RABGGTA, Geranylgeranyl transferase type-2 subunit alpha, Homo sapiens [Q92696] (entries 1 to 236 of 710)

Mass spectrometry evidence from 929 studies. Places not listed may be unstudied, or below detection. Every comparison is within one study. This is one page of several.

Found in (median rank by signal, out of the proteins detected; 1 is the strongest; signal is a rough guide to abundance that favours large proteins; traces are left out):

* RCC4 cells [#78 of 6300 (1 study)]
* femoral artery [#230 of 3600 (1 study)]
* right atrial appendage [#240 of 3900 (1 study)]
* blood [#380 of 3400 (1 study)]
* SK-MEL-2 cells [#540 of 6600 (1 study)]
* cultured breast cell line [#570 of 6900 (1 study)]
* THP-1 macrophages (Homo sapiens with Vaccinia virus) [#810 of 7200 (1 study)]
* PC-3 and PC-3M cells [#520 of 2600 (1 study)]
* pleura [#790 of 5500 (1 study)]
* lung microvascular endothelial cells [#750 of 4600 (1 study)]
* lens [#340 of 880 (2 studies, 300 to 390)]
* placenta barrier model [#1000 of 7000 (1 study)]
* mesangial cells [#1000 of 6800 (1 study)]
* mammary epithelial and breast cancer cell lines [#830 of 4300 (1 study)]
* lymphoma cell lines [#1200 of 9100 (1 study)]
* bone marrow plasma cells [#1000 of 5900 (1 study)]
* HEK293 Flp-In cells [#1200 of 8400 (1 study)]
* foreskin fibroblasts [#1100 of 7200 (1 study)]
* jejunal enteroids [#1200 of 6700 (1 study)]
* A549 cells (Homo sapiens with Simian adenovirus Y25 with Severe acute respiratory syndrome coronavirus 2) [#1200 of 6400 (1 study)]
* SK-MEL-28 cells [#1600 of 11000 (1 study)]
* pancreatic neuroendocrine neoplasm [#1300 of 7000 (1 study)]
* LM2 cells [#1300 of 7400 (1 study)]
* osteoblasts [#1300 of 7100 (1 study)]
* prostate tumor orthograft (Homo sapiens with Mus musculus) [#840 of 3000 (1 study)]
* perirhinal cortex [#1100 of 4900 (1 study)]
* TEX cells [#1300 of 6800 (1 study)]
* NALM-6 cells [#1400 of 8100 (1 study)]
* LS180 cells [#1700 of 11000 (1 study)]
* RC-K8 cells [#1400 of 7800 (1 study)]
* GSC456 glioblastoma stem cells [#1400 of 7000 (1 study)]
* MCF7 and T47D cells [#1400 of 7400 (1 study)]
* heart left ventricle [#1200 of 5500 (3 studies, 1100 to 1700)]
* prefrontal cortex [#1500 of 8500 (1 study)]
* kidney tubulointerstitium [#1400 of 6800 (1 study)]
* bronchial epithelial cells (Homo sapiens with Severe acute respiratory syndrome coronavirus 2) [#1200 of 5400 (1 study)]
* bronchial epithelial cells (Homo sapiens with Severe acute respiratory syndrome-related coronavirus) [#1200 of 5400 (1 study)]
* blood outgrowth endothelial cells [#1600 of 8300 (1 study)]
* iPSC-derived microglia [#1200 of 4800 (4 studies, 380 to 1800)]
* LS1034 cells [#1500 of 7900 (1 study)]
* HFFF2 cells (Homo sapiens with Human betaherpesvirus 5) [#1400 of 6800 (1 study)]
* Purkinje cells [#1000 of 3400 (1 study)]
* organotypic epidermis [#1400 of 6700 (1 study)]
* sperm [#1100 of 4000 (7 studies, 540 to 2000)]
* SNU-C5 cells (Homo sapiens with Escherichia coli) [#1700 of 9100 (1 study)]
* LNCaP AI cells [#1400 of 6700 (1 study)]
* COR-L24 cells [#1600 of 8500 (1 study)]
* medulloblastoma tumor [#1600 of 8300 (1 study)]
* luminal progenitor cells [#1400 of 5800 (1 study)]
* white matter [#1100 of 3600 (3 studies, 1100 to 1500)]
* CA1 region of hippocampus [#1300 of 5300 (1 study)]
* pancreatic stellate cells [#1200 of 4200 (1 study)]
* hTERT RPE-1 cells [#1600 of 7100 (3 studies, 1300 to 2400)]
* HepAD38 cells [#1200 of 4400 (1 study)]
* A549-ACE2 cells (Homo sapiens with Severe acute respiratory syndrome-related coronavirus) [#1400 of 5700 (1 study)]
* NB1 cells [#1700 of 8300 (2 studies, 740 to 2600)]
* liver endothelial cells [#1700 of 8400 (1 study)]
* OMM2.5 cells [#1100 of 3400 (1 study)]
* lung adenocarcinoma cells [#1600 of 7100 (2 studies, 1300 to 2000)]
* cardiac endothelial cells [#1800 of 8400 (1 study)]
* SNU-C5 cells [#1700 of 8000 (1 study)]
* SW1463 cells [#1800 of 8600 (1 study)]
* iPSC-derived retinal pigment epithelium [#1700 of 7600 (1 study)]
* mammary xenograft tumor (Homo sapiens with Mus musculus) [#1700 of 8100 (1 study)]
* brain endothelial cells [#1800 of 8500 (1 study)]
* colon goblet cells [#1600 of 6800 (1 study)]
* A549-hACE2 cells [#1600 of 6700 (1 study)]
* N/TERT keratinocytes [#1300 of 4700 (1 study)]
* MEL202 R625G-DEG cells [#1700 of 7900 (1 study)]
* brainstem [#1200 of 4000 (1 study)]
* A549-hACE2 cells (Homo sapiens with Severe acute respiratory syndrome coronavirus 2) [#1600 of 6700 (1 study)]
* synovial membrane [#1600 of 7000 (1 study)]
* SeAx cells [#1200 of 3500 (1 study)]
* lung endothelial cells [#1800 of 8500 (1 study)]
* substantia nigra [#1400 of 5000 (2 studies, 1200 to 1600)]
* hippocampal graft (Homo sapiens with Mus musculus) [#1800 of 7600 (1 study)]
* tear fluid [#1100 of 3000 (5 studies, 650 to 1200)]
* MCF10A cells [#1400 of 4500 (10 studies, middle half 1000 to 1700)]
* HL-60 cells [#1500 of 5500 (4 studies, 880 to 2500)]
* skin organoid epidermis [#1700 of 7100 (1 study)]
* soleus muscle [#1400 of 4700 (2 studies, 1100 to 1700)]
* MRC-5 cells (Homo sapiens with Simian adenovirus Y25 with Severe acute respiratory syndrome coronavirus 2) [#1600 of 5900 (1 study)]
* MRC-5 cells [#1600 of 5900 (1 study)]
* kidney endothelial cells [#1900 of 8500 (1 study)]
* lymphoblastoid cells [#1200 of 3600 (2 studies, 1000 to 1400)]
* Caco-2 cells [#1600 of 6000 (4 studies, 1200 to 2700)]
* jejunal enterocytes [#1600 of 6200 (1 study)]
* MDA-MB-231-LM2 cells [#1600 of 5600 (1 study)]
* HBEC3-KT cells [#1400 of 4600 (1 study)]
* brain microvascular endothelial cells [#1500 of 4900 (5 studies, 1100 to 2700)]
* MCF7-TR cells [#1200 of 3100 (1 study)]
* HMC3 cells [#1900 of 8200 (1 study)]
* OCI-Ly1 cells [#1900 of 7900 (1 study)]
* microglia [#1800 of 7200 (1 study)]
* kidney tubular epithelial cells [#2100 of 9200 (1 study)]
* 22Rv1 cells [#1700 of 6300 (4 studies, 1100 to 2500)]
* OCI-AML2 cells [#1600 of 5200 (2 studies, 1300 to 1900)]
* OE33 cells [#1600 of 5500 (1 study)]
* esophagus [#1500 of 4600 (4 studies, 480 to 1700)]
* WM239A cells [#1800 of 7200 (1 study)]
* iPSC-derived neuronal cells [#1900 of 7600 (1 study)]
* skeletal muscle [#1400 of 4200 (3 studies, 1300 to 1800)]
* T2 cells [#1500 of 4700 (1 study)]
* monocyte-derived mature dendritic cells (Homo sapiens with Human alphaherpesvirus 1) [#1400 of 3900 (1 study)]
* brain organoids (Homo sapiens with Oropouche virus) [#1600 of 5200 (1 study)]
* UPMM2 cells [#1200 of 3000 (1 study)]
* cervical squamous cell carcinoma cells [#1700 of 6300 (1 study)]
* endothelial colony forming cells [#2000 of 8300 (1 study)]
* Burkitt lymphoma tumor [#1500 of 4900 (1 study)]
* giant cell tumor of bone cells [#1800 of 7000 (1 study)]
* macrophages [#1300 of 3600 (2 studies, 830 to 1800)]
* HCCLM3 cells [#1700 of 5800 (1 study)]
* PSN1 cells [#2100 of 8900 (1 study)]
* SK-BR-3 cells [#1700 of 5600 (3 studies, 1100 to 2600)]
* entorhinal cortex [#1600 of 4800 (1 study)]
* liver sinusoidal endothelial cells [#1900 of 6800 (1 study)]
* iPSC-derived macrophages [#1500 of 4500 (4 studies, 1200 to 2300)]
* transplanted colon organoids [#1500 of 4700 (1 study)]
* iPSC-derived dopaminergic neurons [#2100 of 8800 (1 study)]
* lentoid bodies [#2100 of 8700 (1 study)]
* OCI-AML3 cells [#1500 of 4300 (3 studies, 1500 to 2200)]
* medulloblastoma [#2000 of 7700 (2 studies, 1600 to 2400)]
* HPAC cells [#1800 of 6100 (1 study)]
* esophageal epithelium [#1100 of 2500 (1 study)]
* TT cells [#2000 of 8100 (1 study)]
* dermal microvascular endothelial cells [#1900 of 6700 (2 studies, 1200 to 2500)]
* monocyte-derived macrophages [#1600 of 5000 (8 studies, middle half 1400 to 1800)]
* limbal epithelial stem cells [#1500 of 4100 (1 study)]
* THP-1 macrophages [#1600 of 4800 (8 studies, middle half 1100 to 1800)]
* AGS cells [#1700 of 5300 (3 studies, 1600 to 1800)]
* SCC13 cells [#1500 of 4400 (1 study)]
* ovarian clear cell carcinoma cells [#1800 of 6100 (1 study)]
* prostate [#1600 of 4700 (2 studies)]
* NCI-H1568 cells [#1900 of 7200 (1 study)]
* enteroids [#1800 of 6300 (1 study)]
* AML cells [#1800 of 5800 (4 studies, 1300 to 3400)]
* SiHa cells (Homo sapiens with Human papillomavirus type 16) [#1500 of 3900 (1 study)]
* HUVEC [#1900 of 6500 (5 studies, 1300 to 2600)]
* Flp-In 293 cells [#2000 of 7700 (1 study)]
* peripheral blood mononuclear cells [#1800 of 6100 (4 studies, 1300 to 3000)]
* bronchial epithelial cells [#1600 of 4600 (2 studies, 1200 to 1900)]
* CD8+ T cells [#1300 of 2900 (1 study)]
* A2780 cells [#2000 of 7300 (3 studies, 1600 to 2300)]
* Calu-3 cells (Homo sapiens with Severe acute respiratory syndrome coronavirus 2) [#2000 of 7400 (4 studies, 980 to 2900)]
* bone marrow mesenchymal stem cells [#1800 of 5500 (2 studies, 1500 to 2000)]
* fibroblasts (Homo sapiens with Murine respirovirus) [#2000 of 7300 (1 study)]
* jejunal mucosa [#1900 of 6400 (1 study)]
* HepG2 cells [#1900 of 6700 (17 studies, middle half 1700 to 2600)]
* midbrain organoids [#1900 of 6300 (1 study)]
* BJ-5ta cells [#1900 of 6400 (1 study)]
* HFFF2 cells [#1900 of 6700 (1 study)]
* HT-1080 cells [#1900 of 6600 (4 studies, 1600 to 2300)]
* LPS141 cells [#1900 of 6600 (1 study)]
* mature monocyte-derived dendritic cells [#1500 of 3800 (1 study)]
* low-grade serous ovarian cancer cells [#1400 of 3400 (1 study)]
* iPSC-derived neural cells [#2200 of 8300 (1 study)]
* SD-1 cells [#1800 of 5700 (1 study)]
* cholangiocytes [#2100 of 7500 (1 study)]
* iPSC-derived neurons [#2000 of 6900 (5 studies, 1200 to 2300)]
* aortic endothelial cells [#1900 of 6100 (2 studies, 1700 to 2100)]
* colon mucosa [#1600 of 4600 (2 studies, 830 to 2500)]
* A375R cells [#1800 of 5600 (1 study)]
* Kasumi-1 cells [#1600 of 4500 (3 studies, 600 to 2100)]
* embryoid bodies [#2100 of 7200 (1 study)]
* brain [#1700 of 4700 (5 studies, 970 to 3500)]
* Panc 10.05 cells [#1800 of 5500 (1 study)]
* cultured cancer cells [#2200 of 8300 (1 study)]
* SW480 cells [#2200 of 7900 (5 studies, 2000 to 3100)]
* coronary artery endothelial cells [#1700 of 4800 (2 studies)]
* MFM223 and MDA-MB-231 cells [#2000 of 6900 (1 study)]
* mesenchymal stem cells [#2000 of 6300 (3 studies, 1300 to 2300)]
* monocyte-derived mature dendritic cells [#1500 of 3900 (1 study)]
* epidermis of skin equivalent [#1500 of 3700 (1 study)]
* 1BR3-hTERT cells [#2100 of 7400 (1 study)]
* endothelial cells [#1600 of 4300 (1 study)]
* Jurkat cells [#2000 of 6500 (14 studies, middle half 1700 to 2300)]
* A1847 cells [#1600 of 4400 (1 study)]
* hippocampus [#1600 of 4200 (3 studies, 1400 to 2000)]
* cartilage chondrocytes [#1400 of 3100 (1 study)]
* KURAMOCHI cells [#1800 of 5100 (1 study)]
* gingival fibroblasts (Homo sapiens with Human alphaherpesvirus 1) [#1800 of 5200 (1 study)]
* dentate gyrus [#1700 of 4900 (1 study)]
* MDA-MB-468 cells [#2000 of 6700 (3 studies, 1800 to 2500)]
* blood platelets [#1400 of 3200 (3 studies, 1300 to 1500)]
* melanoma [#2200 of 7300 (3 studies, 1300 to 3200)]
* A375 cells [#2000 of 6100 (11 studies, middle half 1600 to 2600)]
* SaOS-2 cells [#2100 of 7000 (1 study)]
* parietal cortex [#1500 of 3700 (1 study)]
* RT-112 cells [#1300 of 2600 (2 studies, 1200 to 1400)]
* BT-474 cells [#1900 of 5800 (4 studies, 1400 to 2800)]
* articular chondrocytes [#2200 of 7200 (1 study)]
* UPMM3 cells [#1500 of 3200 (1 study)]
* prostate cancer cells [#2500 of 9600 (1 study)]
* intestinal epithelial cell monolayers [#1900 of 5500 (1 study)]
* T24 cells [#2000 of 5700 (3 studies, 750 to 2400)]
* OCI-AML5 cells [#2000 of 5900 (1 study)]
* pancreas [#2000 of 6200 (3 studies, 980 to 2300)]
* medulla oblongata [#1400 of 2900 (1 study)]
* temporal cortex [#1800 of 4800 (2 studies, 1600 to 2000)]
* 2-cell embryo [#2000 of 6100 (1 study)]
* colon organoids [#1900 of 5400 (2 studies, 1800 to 2100)]
* Mono-Mac-6 cells [#2000 of 6000 (1 study)]
* retinal pigment epithelium [#2200 of 7100 (1 study)]
* fibroblasts (Homo sapiens with human cytomegalovirus) [#2100 of 6600 (1 study)]
* H1299 cells [#2200 of 7300 (3 studies, 1600 to 2400)]
* MV4-11 cells [#2100 of 6700 (5 studies, 1600 to 2300)]
* podocytes [#1400 of 2900 (1 study)]
* iPSC-derived midbrain dopaminergic neurons [#2200 of 6800 (2 studies, 2000 to 2300)]
* anterior lens capsule [#1900 of 5500 (1 study)]
* umbilical vein endothelial cells [#2000 of 5900 (3 studies, 1700 to 3100)]
* tonsil [#1900 of 5000 (1 study)]
* interventricular septum [#1900 of 5400 (1 study)]
* nasal mucosa [#1700 of 4000 (1 study)]
* HT-29 cells [#2400 of 8300 (4 studies, 2000 to 3800)]
* mature monocyte-derived dendritic cells (Homo sapiens with human herpesvirus 1) [#1600 of 3800 (1 study)]
* JeKo-1 cells [#2000 of 5500 (1 study)]
* testis [#2000 of 5700 (1 study)]
* ovarian carcinoma [#1800 of 4400 (1 study)]
* MCF-7 cells [#2100 of 5900 (22 studies, middle half 1600 to 2400)]
* MNT-1 cells [#2000 of 5800 (2 studies, 940 to 3100)]
* circulating osteoprogenitor cells [#1400 of 2900 (1 study)]
* coronary artery smooth muscle cells [#1600 of 3600 (2 studies, 1600 to 1700)]
* QBI-293 cells [#2200 of 7000 (1 study)]
* epidermis [#1200 of 2100 (2 studies, 950 to 1500)]
* premotor cortex [#1600 of 3700 (1 study)]
* skeletal muscle fibers [#1300 of 2300 (2 studies)]
* germinal vesicle oocytes [#2100 of 6000 (1 study)]
* colon [#1800 of 4400 (5 studies, 1600 to 3700)]
* SH-SY5Y cells [#2400 of 7500 (11 studies, middle half 2100 to 3200)]
* 1321N1 cells [#2800 of 11000 (1 study)]
* ARPE-19 cells [#2200 of 6600 (2 studies, 1800 to 2600)]
* THP-1 cells (Homo sapiens with Mycobacterium marinum) [#1500 of 3100 (1 study)]
* lung tumor [#2000 of 5700 (4 studies, 1300 to 2700)]
* right ventricle myocardium [#1400 of 2600 (1 study)]
* KBM-7 cells [#2400 of 7500 (1 study)]
* HEK293 cells [#2200 of 6800 (35 studies, middle half 1800 to 2800)]